Title: Protein abundance in mock-inoculated wild-type Arabidopsis thaliana Col-0 seedlings [1-470 of 2354]

Axenic Arabidopsis thaliana seedlings of the Col-0 wild type were mock-inoculated at the seed stage and grown in vitro for 24 days. Whole seedlings were then ground and their proteins measured. These plants serve as the uncolonized reference in a study of how soil Actinacidiphila bacteria affect their host.

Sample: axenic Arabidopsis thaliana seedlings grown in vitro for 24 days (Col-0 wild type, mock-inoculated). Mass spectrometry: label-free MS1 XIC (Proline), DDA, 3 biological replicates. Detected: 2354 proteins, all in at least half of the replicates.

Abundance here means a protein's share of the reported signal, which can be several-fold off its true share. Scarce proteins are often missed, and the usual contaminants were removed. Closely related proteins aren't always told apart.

Gene,Description,Share (%)
rbcL,Ribulose bisphosphate carboxylase large chain,8.4
RBCS-2B,"Ribulose bisphosphate carboxylase small subunit 2B, chloroplastic",3.3
RBCS-1B,"Ribulose bisphosphate carboxylase small subunit 1B, chloroplastic",3.3
RBCS-1A,"Ribulose bisphosphate carboxylase small subunit 1A, chloroplastic",3.3
RCA,"Ribulose bisphosphate carboxylase/oxygenase activase, chloroplastic",1.9
atpB,"ATP synthase subunit beta, chloroplastic",1.3
FBA2,"Fructose-bisphosphate aldolase 2, chloroplastic",1.2
atpA,"ATP synthase subunit alpha, chloroplastic",1.1
PGK1,"Phosphoglycerate kinase 1, chloroplastic",1.1
GAPA1,"Glyceraldehyde-3-phosphate dehydrogenase GAPA1, chloroplastic",1.1
GAPC1,"Glyceraldehyde-3-phosphate dehydrogenase GAPC1, cytosolic",1.1
GAPC2,"Glyceraldehyde-3-phosphate dehydrogenase GAPC2, cytosolic",1
FBA1,"Fructose-bisphosphate aldolase 1, chloroplastic",0.97
GAPA2,"Glyceraldehyde-3-phosphate dehydrogenase GAPA2, chloroplastic",0.94
LHCB1.3,"Chlorophyll a-b binding protein 1, chloroplastic",0.84
BCA1,"Beta carbonic anhydrase 1, chloroplastic",0.82
TKL-1,"Transketolase-1, chloroplastic",0.81
GLO1,Glycolate oxidase 1,0.78
PSBO1,"Oxygen-evolving enhancer protein 1-1, chloroplastic",0.75
MS1,5-methyltetrahydropteroyltriglutamate--homocysteine methyltransferase 1,0.74
PSBO2,"Oxygen-evolving enhancer protein 1-2, chloroplastic",0.71
GAPB,"Glyceraldehyde-3-phosphate dehydrogenase GAPB, chloroplastic",0.69
At1g56190,"Phosphoglycerate kinase 2, chloroplastic",0.68
At1g07920,GTP binding Elongation factor Tu family protein,0.67
PSBS,"Photosystem II 22 kDa protein, chloroplastic",0.64
LHCB5,"Chlorophyll a-b binding protein CP26, chloroplastic",0.61
CPN60A1,"Chaperonin 60 subunit alpha 1, chloroplastic",0.6
LHCB2.2,"Chlorophyll a-b binding protein 2.2, chloroplastic",0.58
LHCB2.4,"Chlorophyll a-b binding protein 2.4, chloroplastic",0.58
GLO2,Glycolate oxidase 2,0.55
AAC1,"ADP,ATP carrier protein 1, mitochondrial",0.51
CPN60B1,"Chaperonin 60 subunit beta 1, chloroplastic",0.5
BCA2,"Beta carbonic anhydrase 2, chloroplastic",0.49
CPN60B2,"Chaperonin 60 subunit beta 2, chloroplastic",0.49
CAT2,Catalase-2,0.46
MS2,5-methyltetrahydropteroyltriglutamate--homocysteine methyltransferase 2,0.44
FBA8,"Fructose-bisphosphate aldolase 8, cytosolic",0.43
psbB,Photosystem II CP47 reaction center protein,0.42
GLU1,"Ferredoxin-dependent glutamate synthase 1, chloroplastic/mitochondrial",0.41
TUFA,"Elongation factor Tu, chloroplastic",0.41
SHM1,"Serine hydroxymethyltransferase 1, mitochondrial",0.4
psbC,Photosystem II CP43 reaction center protein,0.36
At3g55800,"Sedoheptulose-1,7-bisphosphatase, chloroplastic",0.36
CPN60B3,"Chaperonin 60 subunit beta 3, chloroplastic",0.35
LHCB4.1,"Chlorophyll a-b binding protein CP29.1, chloroplastic",0.35
CLPC1,"Chaperone protein ClpC1, chloroplastic",0.35
GGAT1,Glutamate--glyoxylate aminotransferase 1,0.34
psaD1,"Photosystem I reaction center subunit II-1, chloroplastic",0.33
PSAF,"Photosystem I reaction center subunit III, chloroplastic",0.33
PSAD2,"Photosystem I reaction center subunit II-2, chloroplastic",0.32
At5g08670,"ATP synthase subunit beta-1, mitochondrial",0.32
ATPC1,"ATP synthase gamma chain 1, chloroplastic",0.31
SAHH1,Adenosylhomocysteinase 1,0.31
CYP20-3,"Peptidyl-prolyl cis-trans isomerase CYP20-3, chloroplastic",0.31
CAT3,Catalase-3,0.31
ENO2,Bifunctional enolase 2/transcriptional activator,0.31
HSP70-1,Heat shock 70 kDa protein 1,0.29
PSBQ1,"Oxygen-evolving enhancer protein 3-1, chloroplastic",0.28
CSP41B,"Chloroplast stem-loop binding protein of 41 kDa b, chloroplastic",0.28
MDH1,"Malate dehydrogenase 1, cytoplasmic",0.28
AAC2,"ADP,ATP carrier protein 2, mitochondrial",0.27
FBA6,"Fructose-bisphosphate aldolase 6, cytosolic",0.27
CLPC2,"Chaperone protein ClpC2, chloroplastic",0.27
AGT1,Serine--glyoxylate aminotransferase,0.26
HPR,"Glycerate dehydrogenase HPR, peroxisomal",0.26
GDCST,"Aminomethyltransferase, mitochondrial",0.26
TGG1,Myrosinase 1,0.25
FBA3,"Fructose-bisphosphate aldolase 3, chloroplastic",0.25
At1g32060,"Phosphoribulokinase, chloroplastic",0.25
LOS1,Elongation factor 2,0.23
HSP70-3,Heat shock 70 kDa protein 3,0.23
ATPD,"ATP synthase subunit delta, chloroplastic",0.23
FBA5,"Fructose-bisphosphate aldolase 5, cytosolic",0.22
psbA,Photosystem II protein D1,0.22
psbD,Photosystem II D2 protein,0.22
GSTF2,Glutathione S-transferase F2,0.21
AAC3,"ADP,ATP carrier protein 3, mitochondrial",0.21
PGK3,"Phosphoglycerate kinase 3, cytosolic",0.21
GLN2,"Glutamine synthetase, chloroplastic/mitochondrial",0.21
At2g07698,"ATPase, F1 complex, alpha subunit protein",0.2
RPL12A,Large ribosomal subunit protein uL11z,0.2
CICDH,Cytosolic isocitrate dehydrogenase [NADP],0.2
GLDP1,"Glycine dehydrogenase (decarboxylating) 1, mitochondrial",0.19
SAHH2,Adenosylhomocysteinase 2,0.19
CAS,"Calcium sensing receptor, chloroplastic",0.19
PSBP1,"Oxygen-evolving enhancer protein 2-1, chloroplastic",0.18
GSTF8,"Glutathione S-transferase F8, chloroplastic",0.18
VHA-A,V-type proton ATPase catalytic subunit A,0.18
FBA4,"Fructose-bisphosphate aldolase 4, cytosolic",0.18
CTIMC,"Triosephosphate isomerase, cytosolic",0.18
CPN20,"20 kDa chaperonin, chloroplastic",0.17
GLDP2,"Glycine dehydrogenase (decarboxylating) 2, mitochondrial",0.17
CP29B,"RNA-binding protein CP29B, chloroplastic",0.17
HSP90-3,Heat shock protein 90-3,0.17
PSBQ2,"Oxygen-evolving enhancer protein 3-2, chloroplastic",0.17
atpF,"ATP synthase subunit b, chloroplastic",0.16
GRF1,14-3-3-like protein GF14 chi,0.16
HSP90-2,Heat shock protein 90-2,0.16
HSP70-6,"Heat shock 70 kDa protein 6, chloroplastic",0.16
HSP70-7,"Heat shock 70 kDa protein 7, chloroplastic",0.16
GRF3,14-3-3-like protein GF14 psi,0.16
petA,Cytochrome f,0.15
RPL12B,Large ribosomal subunit protein uL11y,0.15
GRF2,14-3-3-like protein GF14 omega,0.15
GSTF9,Glutathione S-transferase F9,0.15
HSP70-2,Heat shock 70 kDa protein 2,0.14
LHCA3,"Photosystem I chlorophyll a/b-binding protein 3-1, chloroplastic",0.14
PMDH2,"Malate dehydrogenase 2, peroxisomal",0.14
GGAT2,Glutamate--glyoxylate aminotransferase 2,0.14
GRF4,14-3-3-like protein GF14 phi,0.14
GRF5,14-3-3-like protein GF14 upsilon,0.14
At1g53240,"Malate dehydrogenase 1, mitochondrial",0.14
LHCA4,"Chlorophyll a-b binding protein 4, chloroplastic",0.14
RPS1,Small ribosomal subunit protein bS1c,0.14
METK4,S-adenosylmethionine synthase 4,0.14
PPC2,Phosphoenolpyruvate carboxylase 2,0.13
CPEFG,"Elongation factor G, chloroplastic",0.13
GSTF10,Glutathione S-transferase F10,0.13
LFNR1,"Ferredoxin--NADP reductase, leaf isozyme 1, chloroplastic",0.13
GRF6,14-3-3-like protein G-BOX factor 14 lambda,0.13
GRF8,14-3-3-like protein G-BOX factor 14 kappa,0.13
At3g58610,"Ketol-acid reductoisomerase, chloroplastic",0.13
RPS5B,Small ribosomal subunit protein uS7y,0.13
RPS5A,Small ribosomal subunit protein uS7z,0.13
CAT1,Catalase-1,0.12
DJ1A,Protein DJ-1 homolog A,0.12
FTSH5,"ATP-dependent zinc metalloprotease FTSH 5, chloroplastic",0.12
SHM2,"Serine hydroxymethyltransferase 2, mitochondrial",0.12
CPN60,"Chaperonin CPN60, mitochondrial",0.12
BGLU23,Beta-glucosidase 23,0.12
ESM1,GDSL esterase/lipase ESM1,0.12
CP29A,"29 kDa ribonucleoprotein, chloroplastic",0.12
EIF4A1,Eukaryotic initiation factor 4A-1,0.12
GSA2,"Glutamate-1-semialdehyde 2,1-aminomutase 2, chloroplastic",0.12
APX1,"L-ascorbate peroxidase 1, cytosolic",0.12
LHCB4.2,"Chlorophyll a-b binding protein CP29.2, chloroplastic",0.11
LFNR2,"Ferredoxin--NADP reductase, leaf isozyme 2, chloroplastic",0.11
RPS6B,Small ribosomal subunit protein eS6y,0.11
TIF4A-2,Eukaryotic initiation factor 4A-2,0.11
At2g33210,"Chaperonin CPN60-like 1, mitochondrial",0.11
APS1,"ATP sulfurylase 1, chloroplastic",0.11
RPS4A,Small ribosomal subunit protein eS4z,0.11
ASP5,"Aspartate aminotransferase, chloroplastic",0.11
petB,Cytochrome b6,0.11
RPL21A,Large ribosomal subunit protein eL21z/eL21y,0.11
RPS4D,Small ribosomal subunit protein eS4x,0.11
RPL18C,Large ribosomal subunit protein eL18x,0.11
RPSaA,Small ribosomal subunit protein uS2z,0.11
FTSH1,"ATP-dependent zinc metalloprotease FTSH 1, chloroplastic",0.11
PSAN,"Photosystem I reaction center subunit N, chloroplastic",0.1
At1g57720,Probable elongation factor 1-gamma 2,0.1
GSA1,"Glutamate-1-semialdehyde 2,1-aminomutase 1, chloroplastic",0.1
ACT2,Actin-2,0.1
RPL8A,Large ribosomal subunit protein uL2z,0.1
TGG2,Myrosinase 2,0.1
At2g37660,"Uncharacterized protein At2g37660, chloroplastic",0.1
TIM,"Triosephosphate isomerase, chloroplastic",0.1
At1g04820,tubulin alpha-4 chain,0.1
TUBA6,Tubulin alpha-6 chain,0.1
PETs,"Polyprotein of EF-Ts, chloroplastic",0.1
MDAR1,"Monodehydroascorbate reductase 1, peroxisomal",0.1
At3g15020,"Malate dehydrogenase 2, mitochondrial",0.1
BIP1,Heat shock 70 kDa protein BIP1,0.1
TIF4A-3,Eukaryotic initiation factor 4A-3,0.1
RPL4A,Large ribosomal subunit protein uL4z,0.1
ACT7,Actin-7,0.1
PSAE1,"Photosystem I reaction center subunit IV A, chloroplastic",0.1
BIP2,Heat shock 70 kDa protein BIP2,0.1
RPL4D,Large ribosomal subunit protein uL4y,0.099
RPL18B,Large ribosomal subunit protein eL18y,0.098
At5g06290,"2-Cys peroxiredoxin BAS1-like, chloroplastic",0.098
RPS6A,Small ribosomal subunit protein eS6z,0.097
atpE,"ATP synthase epsilon chain, chloroplastic",0.097
PSAG,"Photosystem I reaction center subunit V, chloroplastic",0.097
FTSH2,"ATP-dependent zinc metalloprotease FTSH 2, chloroplastic",0.097
PSAE2,"Photosystem I reaction center subunit IV B, chloroplastic",0.097
ADK1,Adenosine kinase 1,0.096
RPL8C,Large ribosomal subunit protein uL2x,0.095
THF1,"Protein THYLAKOID FORMATION 1, chloroplastic",0.095
ARP1,Large ribosomal subunit protein uL3z,0.094
HCF136,"Photosystem II stability/assembly factor HCF136, chloroplastic",0.093
UGP2,UTP--glucose-1-phosphate uridylyltransferase 2,0.093
METK3,S-adenosylmethionine synthase 3,0.093
RBG7,Glycine-rich RNA-binding protein 7,0.092
PRXIIE,"Peroxiredoxin-2E, chloroplastic",0.092
OASB,"Cysteine synthase, chloroplastic/chromoplastic",0.092
GSTU19,Glutathione S-transferase U19,0.092
VHA-B3,V-type proton ATPase subunit B3,0.092
RPS2C,Small ribosomal subunit protein uS5x,0.091
At3g47520,"Malate dehydrogenase, chloroplastic",0.091
rps3,Small ribosomal subunit protein uS3c,0.09
RPL11,Large ribosomal subunit protein uL11c,0.09
psaB,Photosystem I P700 chlorophyll a apoprotein A2,0.09
PAP6,"Plastid-lipid-associated protein 6, chloroplastic",0.089
RPP0B,Large ribosomal subunit protein uL10y,0.089
CFBP1,"Fructose-1,6-bisphosphatase 1, chloroplastic",0.088
AAE3,Oxalate--CoA ligase,0.088
TL29,"Thylakoid lumenal 29 kDa protein, chloroplastic",0.088
BAS1,"2-Cys peroxiredoxin BAS1, chloroplastic",0.088
RPS16C,Small ribosomal subunit protein uS9x,0.087
TUBB4,Tubulin beta-4 chain,0.087
LPD1,"Dihydrolipoyl dehydrogenase 1, mitochondrial",0.087
At1g09640,Probable elongation factor 1-gamma 1,0.087
PDX11,Pyridoxal 5'-phosphate synthase subunit PDX1.1,0.086
ADG2,"Glucose-1-phosphate adenylyltransferase large subunit 1, chloroplastic",0.085
RPS2A,Small ribosomal subunit protein uS5z,0.085
At2g10940,Bifunctional inhibitor/lipid-transfer protein/seed storage 2S albumin superfamily protein,0.083
CYSC1,"Bifunctional L-3-cyanoalanine synthase/cysteine synthase C1, mitochondrial",0.083
RPL14B,Large ribosomal subunit protein eL14y,0.082
RPS16A,Small ribosomal subunit protein uS9z,0.082
RPL5,Large ribosomal subunit protein uL5c,0.081
PREP1,"Presequence protease 1, chloroplastic/mitochondrial",0.081
SAM1,S-adenosylmethionine synthase 1,0.081
ANN1,Annexin D1,0.081
UGP1,UTP--glucose-1-phosphate uridylyltransferase 1,0.08
RPL1,Large ribosomal subunit protein uL1c,0.08
CHLI1,"Magnesium-chelatase subunit ChlI-1, chloroplastic",0.079
LTP1,Non-specific lipid-transfer protein 1,0.079
RPL3A,Large ribosomal subunit protein uL3c,0.078
RPL11A,Large ribosomal subunit protein uL5z,0.078
TUBB5,Tubulin beta-5 chain,0.078
At4g32260,"ATPase, F0 complex, subunit B/B', bacterial/chloroplast",0.078
FDH1,"Formate dehydrogenase, chloroplastic/mitochondrial",0.078
RPL35A,Large ribosomal subunit protein uL29z,0.078
HEMC,"Porphobilinogen deaminase, chloroplastic",0.077
VHA-B2,V-type proton ATPase subunit B2,0.077
LHCA2,"Photosystem I chlorophyll a/b-binding protein 2, chloroplastic",0.077
RPL6C,Large ribosomal subunit protein eL6x,0.076
petC,"Cytochrome b6-f complex iron-sulfur subunit, chloroplastic",0.076
RPS3A,Small ribosomal subunit protein uS3z,0.076
rps7-A,Small ribosomal subunit protein uS7cz/uS7cy,0.076
SAM2,S-adenosylmethionine synthase 2,0.076
PPA6,"Soluble inorganic pyrophosphatase 6, chloroplastic",0.076
RPL5A,Large ribosomal subunit protein uL18z,0.075
RPP0C,Large ribosomal subunit protein uL10x,0.075
RPL9,Large ribosomal subunit protein bL9c,0.075
ADK2,Adenosine kinase 2,0.075
NDK1,Nucleoside diphosphate kinase 1,0.074
NIR1,"Ferredoxin--nitrite reductase, chloroplastic",0.074
TIG,"Trigger factor-like protein TIG, Chloroplastic",0.074
RPL14A,Large ribosomal subunit protein eL14z,0.074
RPS27AB,Ubiquitin-ribosomal protein eS31y fusion protein,0.074
TCTP1,Translationally-controlled tumor protein 1,0.073
PRXQ,"Peroxiredoxin Q, chloroplastic",0.073
TUBB8,Tubulin beta-8 chain,0.072
PSAL,"Photosystem I reaction center subunit XI, chloroplastic",0.072
rps5,Small ribosomal subunit protein uS5c,0.071
RPS13B,Small ribosomal subunit protein uS15y,0.071
RPS13A,Small ribosomal subunit protein uS15z,0.07
BGLU21,Beta-glucosidase 21,0.07
RPL5B,Large ribosomal subunit protein uL18y,0.07
RH3,"DEAD-box ATP-dependent RNA helicase 3, chloroplastic",0.07
SIR,"Assimilatory sulfite reductase (ferredoxin), chloroplastic",0.069
RPL10A,Large ribosomal subunit protein uL16z,0.068
TUBB6,Tubulin beta-6 chain,0.068
RPI3,"Probable ribose-5-phosphate isomerase 3, chloroplastic",0.068
LOX2,"Lipoxygenase 2, chloroplastic",0.068
RAN1,GTP-binding nuclear protein Ran-1,0.068
RPL23A,Large ribosomal subunit protein uL14x/uL14z/uL14y,0.068
At1g23190,"Probable phosphoglucomutase, cytoplasmic 1",0.068
RPL6A,Large ribosomal subunit protein eL6z,0.067
LPD2,"Dihydrolipoyl dehydrogenase 2, mitochondrial",0.067
HSP90-5,"Heat shock protein 90-5, chloroplastic",0.067
LHCB3,"Chlorophyll a-b binding protein 3, chloroplastic",0.067
GLN1-2,Glutamine synthetase cytosolic isozyme 1-2,0.067
CHLP,"Geranylgeranyl diphosphate reductase, chloroplastic",0.067
PGM1,"2,3-bisphosphoglycerate-independent phosphoglycerate mutase 1",0.067
RPL10C,Large ribosomal subunit protein uL16x,0.067
PGMP,"Phosphoglucomutase, chloroplastic",0.066
MDAR5,"Monodehydroascorbate reductase, chloroplastic/mitochondrial",0.066
RPS8A,Small ribosomal subunit protein eS8z,0.066
RPL7AB,Large ribosomal subunit protein eL8y,0.066
PPC1,Phosphoenolpyruvate carboxylase 1,0.065
At1g70730,"Probable phosphoglucomutase, cytoplasmic 2",0.065
AOR,"NADPH-dependent alkenal/one oxidoreductase, chloroplastic",0.064
ACT11,Actin-11,0.064
At5g28840,"GDP-mannose 3,5-epimerase",0.063
PGD3,"6-phosphogluconate dehydrogenase, decarboxylating 3, chloroplastic",0.063
RACK1A,Small ribosomal subunit protein RACK1z,0.063
RPL7AA,Large ribosomal subunit protein eL8z,0.063
RPS3B,Small ribosomal subunit protein uS3y,0.062
RPS3C,Small ribosomal subunit protein uS3x,0.062
OASA1,Cysteine synthase 1,0.062
VHA-E1,V-type proton ATPase subunit E1,0.062
MPA1,Puromycin-sensitive aminopeptidase,0.062
BGLU22,Beta-glucosidase 22,0.062
RPL35B,Large ribosomal subunit protein uL29y,0.062
rpl2-A,Large ribosomal subunit protein uL2cz/uL2cy,0.061
GPX6,"Probable phospholipid hydroperoxide glutathione peroxidase 6, mitochondrial",0.061
PSRP2,Small ribosomal subunit protein cS22,0.06
SHM4,Serine hydroxymethyltransferase 4,0.06
rps2,Small ribosomal subunit protein uS2c,0.059
PPC3,Phosphoenolpyruvate carboxylase 3,0.059
RPL35D,Large ribosomal subunit protein uL29w,0.059
GRF9,14-3-3-like protein GF14 mu,0.059
RPL6,Large ribosomal subunit protein uL6c,0.058
PTAC16,"Protein PLASTID TRANSCRIPTIONALLY ACTIVE 16, chloroplastic",0.058
RPL32A,Large ribosomal subunit protein eL32z,0.058
FTSH8,"ATP-dependent zinc metalloprotease FTSH 8, chloroplastic",0.058
CDC48A,Cell division control protein 48 homolog A,0.058
CLPP4,"ATP-dependent Clp protease proteolytic subunit 4, chloroplastic",0.058
RBG8,Glycine-rich RNA-binding protein 8,0.057
AVP1,Pyrophosphate-energized vacuolar membrane proton pump 1,0.057
RPS14B,Small ribosomal subunit protein uS11y,0.056
GLX1,Lactoylglutathione lyase GLX1,0.056
RPL22B,Large ribosomal subunit protein eL22z,0.056
OPR1,12-oxophytodienoate reductase 1,0.056
ACO2,1-aminocyclopropane-1-carboxylate oxidase 2,0.056
RPS14A,Small ribosomal subunit protein uS11z,0.056
atpI,"ATP synthase subunit a, chloroplastic",0.055
PGDH1,"D-3-phosphoglycerate dehydrogenase 1, chloroplastic",0.055
PAP2,"Probable plastid-lipid-associated protein 2, chloroplastic",0.055
PGD2,"6-phosphogluconate dehydrogenase, decarboxylating 2",0.055
CDSP32,"Thioredoxin-like protein CDSP32, chloroplastic",0.055
CP31A,"31 kDa ribonucleoprotein, chloroplastic",0.054
GRF10,14-3-3-like protein GF14 epsilon,0.054
RPL10,Large ribosomal subunit protein uL10c,0.054
GRF7,14-3-3-like protein GF14 nu,0.053
RPL9B,Large ribosomal subunit protein uL6z/uL6y,0.053
CSP41A,"Chloroplast stem-loop binding protein of 41 kDa a, chloroplastic",0.053
CYP18-4,Peptidyl-prolyl cis-trans isomerase CYP18-4,0.052
LAP1,Leucine aminopeptidase 1,0.052
ALDH2B4,"Aldehyde dehydrogenase family 2 member B4, mitochondrial",0.052
RPS7C,Small ribosomal subunit protein eS7x,0.051
RUB1,Ubiquitin-NEDD8-like protein RUB1,0.051
CHLI2,"Magnesium-chelatase subunit ChlI-2, chloroplastic",0.051
PDIL1-1,Protein disulfide isomerase-like 1-1,0.05
PDH2,"Pyruvate dehydrogenase E1 component subunit beta-1, mitochondrial",0.05
RPS7B,Small ribosomal subunit protein eS7y,0.05
TPP2,Tripeptidyl-peptidase 2,0.05
RPL34A,Large ribosomal subunit protein eL34z,0.05
GDH2,Glutamate dehydrogenase 2,0.05
At5g02240,Uncharacterized protein At5g02240,0.05
PSAK,"Photosystem I reaction center subunit psaK, chloroplastic",0.05
rps4,Small ribosomal subunit protein uS4c,0.05
TUBB9,Tubulin beta-9 chain,0.049
RGP1,UDP-arabinopyranose mutase 1,0.049
CBBY,CBBY-like protein,0.049
TRX3,Thioredoxin H3,0.049
At2g28720,Histone H2B.3,0.049
MTHFR1,Methylenetetrahydrofolate reductase (NADH) 1,0.049
RPS20A,Small ribosomal subunit protein uS10z/uS10x,0.049
RPL23AA,Large ribosomal subunit protein uL23z,0.049
GLYK,"D-glycerate 3-kinase, chloroplastic",0.049
PGD1,"6-phosphogluconate dehydrogenase, decarboxylating 1, chloroplastic",0.048
RPS9B,Small ribosomal subunit protein uS4z,0.048
ADH2,Alcohol dehydrogenase class-3,0.048
RPS14C,Small ribosomal subunit protein uS11x,0.047
GDH1,Glutamate dehydrogenase 1,0.047
MDAR2,Monodehydroascorbate reductase 2,0.047
RPL17B,Large ribosomal subunit protein uL22y,0.047
RGP2,UDP-arabinopyranose mutase 2,0.047
RPL17A,Large ribosomal subunit protein uL22z,0.047
RPL7C,Large ribosomal subunit protein uL30x,0.046
RPL4,Large ribosomal subunit protein uL4c,0.046
RPS18A,Small ribosomal subunit protein uS13z/uS13y/uS13x,0.046
RPS3AB,Small ribosomal subunit protein eS1y,0.046
ACO1,Aconitate hydratase 1,0.046
HSP70-14,Heat shock 70 kDa protein 14,0.046
RPS15AA,Small ribosomal subunit protein uS8z/uS8w,0.045
CYFBP,"Fructose-1,6-bisphosphatase, cytosolic",0.045
RPL7B,Large ribosomal subunit protein uL30y,0.045
GER3,Germin-like protein subfamily 3 member 3,0.045
NIT1,Nitrilase 1,0.045
RD21A,Cysteine proteinase RD21A,0.044
HSP70-15,Heat shock 70 kDa protein 15,0.044
CPN10-2,"10 kDa chaperonin 2, chloroplastic",0.044
HEMB1,"Delta-aminolevulinic acid dehydratase 1, chloroplastic",0.044
VDAC1,Mitochondrial outer membrane protein porin 1,0.044
THI1,"Thiamine thiazole synthase, chloroplastic",0.043
RPL13AB,Large ribosomal subunit protein uL13y,0.043
At1g54780,"UPF0603 protein At1g54780, chloroplastic",0.043
CYP19-1,Peptidyl-prolyl cis-trans isomerase CYP19-1,0.043
PME3,Pectinesterase/pectinesterase inhibitor 3,0.043
RPL18AB,Large ribosomal subunit protein eL20y,0.043
RPS20B,Small ribosomal subunit protein uS10y,0.043
MOD1,"Enoyl-[acyl-carrier-protein] reductase [NADH], chloroplastic",0.043
PAP1,"Probable plastid-lipid-associated protein 1, chloroplastic",0.042
PLDALPHA1,Phospholipase D alpha 1,0.042
HSP90-7,Endoplasmin homolog,0.042
psaA,Photosystem I P700 chlorophyll a apoprotein A1,0.042
RPS9,Small ribosomal subunit protein uS9c,0.042
MPT3,"Mitochondrial phosphate carrier protein 3, mitochondrial",0.042
At1g33590,Leucine-rich repeat (LRR) family protein,0.041
NADP-ME2,NADP-dependent malic enzyme 2,0.041
RPS3AA,Small ribosomal subunit protein eS1z,0.041
GLN1-3,Glutamine synthetase cytosolic isozyme 1-3,0.041
AER,NADPH-dependent oxidoreductase 2-alkenal reductase,0.041
ASP3,"Aspartate aminotransferase 3, chloroplastic",0.041
At2g20420,"Succinate--CoA ligase [ADP-forming] subunit beta, mitochondrial",0.041
TL17,"Thylakoid lumenal 17.4 kDa protein, chloroplastic",0.04
RPS2D,Small ribosomal subunit protein uS5w,0.04
petD,Cytochrome b6-f complex subunit 4,0.04
At1g78830,EP1-like glycoprotein 2,0.04
PBP1,PYK10-binding protein 1,0.04
BXL1,Beta-D-xylosidase 1,0.04
CARB,"Carbamoyl phosphate synthase arginine-specific large chain, chloroplastic",0.04
STR4,"Rhodanese-like domain-containing protein 4, chloroplastic",0.038
TPT,"Triose phosphate/phosphate translocator TPT, chloroplastic",0.038
ASP2,"Aspartate aminotransferase, cytoplasmic isozyme 1",0.038
POP2,"Gamma-aminobutyrate transaminase POP2, mitochondrial",0.038
ICDH,Peroxisomal isocitrate dehydrogenase [NADP],0.038
ALDH11A3,NADP-dependent glyceraldehyde-3-phosphate dehydrogenase,0.038
LAP2,"Leucine aminopeptidase 2, chloroplastic",0.038
At4g23670,Polyketide cyclase/dehydrase and lipid transport superfamily protein,0.037
At5g58330,"Malate dehydrogenase [NADP], chloroplastic",0.037
At4g01870,tolB protein-related,0.037
CHC1,Clathrin heavy chain 1,0.037
ACO3,"Aconitate hydratase 3, mitochondrial",0.037
At1g67280,"Probable lactoylglutathione lyase, chloroplastic",0.037
PCAP1,Plasma membrane-associated cation-binding protein 1,0.037
DAP,"LL-diaminopimelate aminotransferase, chloroplastic",0.037
NDPK3,"Nucleoside diphosphate kinase III, chloroplastic/mitochondrial",0.036
BXL4,Beta-D-xylosidase 4,0.036
GRF11,14-3-3-like protein GF14 omicron,0.036
RPL18AD,Large ribosomal subunit protein eL20w,0.036
GPX1,"Phospholipid hydroperoxide glutathione peroxidase 1, chloroplastic",0.036
RPL13B,Large ribosomal subunit protein eL13z,0.036
At3g15360,"Thioredoxin M4, chloroplastic",0.036
At1g07660,Histone H4,0.036
PDX13,Pyridoxal 5'-phosphate synthase subunit PDX1.3,0.036
NSP1,Thiohydroximate-O-sulfate sulfur/sulfate-lyase (nitrile-forming) NSP1,0.036
WIN1,"Acetylornithine aminotransferase, chloroplastic/mitochondrial",0.036
MPPbeta,"Probable mitochondrial-processing peptidase subunit beta, mitochondrial",0.036
RRF,"Ribosome-recycling factor, chloroplastic",0.036
VDAC3,Mitochondrial outer membrane protein porin 3,0.036
RPN6,26S proteasome non-ATPase regulatory subunit 11 homolog,0.036
AHA1,"ATPase 1, plasma membrane-type",0.035
At1g03680,"Thioredoxin M1, chloroplastic",0.035
PSBR,"Photosystem II 10 kDa polypeptide, chloroplastic",0.035
At1g30230,Elongation factor 1-delta 1,0.035
DTC,Mitochondrial dicarboxylate/tricarboxylate transporter DTC,0.035
At1g29880,"Glycine--tRNA ligase, mitochondrial 1",0.035
LHCA1,"Chlorophyll a-b binding protein 6, chloroplastic",0.035
At3g54400,Eukaryotic aspartyl protease family protein,0.034
PATL1,Patellin-1,0.034
rps8,Small ribosomal subunit protein uS8c,0.034
CAD4,Cinnamyl alcohol dehydrogenase 4,0.034
HTR4,Histone H3.3,0.034
APA1,Aspartic proteinase A1,0.034
AHA2,"ATPase 2, plasma membrane-type",0.034
DHAR3,"Glutathione S-transferase DHAR3, chloroplastic",0.034
TUBB7,Tubulin beta-7 chain,0.034
CPN60B4,"Chaperonin 60 subunit beta 4, chloroplastic",0.034
At5g14590,"Isocitrate dehydrogenase [NADP], chloroplastic/mitochondrial",0.034
At1g14810,semialdehyde dehydrogenase family protein,0.034
FLA8,Fasciclin-like arabinogalactan protein 8,0.033
RPS11A,Small ribosomal subunit protein uS17z,0.033
At1g76160,SKU5 similar 5,0.033
DHAR1,"Glutathione S-transferase DHAR1, mitochondrial",0.033
RPL13AA,Large ribosomal subunit protein uL13z,0.033
PED1,"3-ketoacyl-CoA thiolase 2, peroxisomal",0.033
HACL,2-hydroxyacyl-CoA lyase,0.033
GSTU20,Glutathione S-transferase U20,0.033
At1g71500,Rieske (2Fe-2S) domain-containing protein,0.033
TRXM2,"Thioredoxin M2, chloroplastic",0.033
RPS15D,Small ribosomal subunit protein uS19x,0.033
VHA-H,V-type proton ATPase subunit H,0.033
MSR4,"Peptide methionine sulfoxide reductase A4, chloroplastic",0.033
CPX1,"Coproporphyrinogen-III oxidase 1, chloroplastic",0.032
APX3,L-ascorbate peroxidase 3,0.032
RABD2C,Ras-related protein RABD2c,0.032
CHC2,Clathrin heavy chain 2,0.032
PDIL2-1,Protein disulfide-isomerase like 2-1,0.032
HCF244,"Protein HIGH CHLOROPHYLL FLUORESCENCE PHENOTYPE 244, chloroplastic",0.032
RPS25E,Small ribosomal subunit protein eS25w,0.032
HEME2,"Uroporphyrinogen decarboxylase 2, chloroplastic",0.032
At1g66430,"Probable fructokinase-6, chloroplastic",0.032
RPL15,Large ribosomal subunit protein uL15c,0.031
RPL10AB,Large ribosomal subunit protein uL1y,0.031

Rubisco large and small subunits lead the list, followed by Rubisco activase, chloroplast ATP synthase and Calvin cycle enzymes such as phosphoglycerate kinase, aldolase and glyceraldehyde-3-phosphate dehydrogenase. Photorespiratory enzymes (glycolate oxidases, catalase-2, glutamate-glyoxylate aminotransferase, mitochondrial serine hydroxymethyltransferase) also rank high, as expected for photosynthesizing green tissue.